CHMP1A Charged multivesicular body protein 1A, Chlorocebus sabaeus

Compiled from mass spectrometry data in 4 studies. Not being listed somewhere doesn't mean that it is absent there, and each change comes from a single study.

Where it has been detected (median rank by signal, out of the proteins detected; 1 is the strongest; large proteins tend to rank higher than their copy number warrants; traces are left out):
- Vero E6 cells [no. 1200 of 5100 (2 studies, 1000 to 1300)]
- COS-7 cells [no. 1800 of 7900 (1 study)]
- Vero E6 cells (Chlorocebus sabaeus with Severe acute respiratory syndrome coronavirus 2) [no. 2100 of 4400 (3 studies, 1200 to 2700)]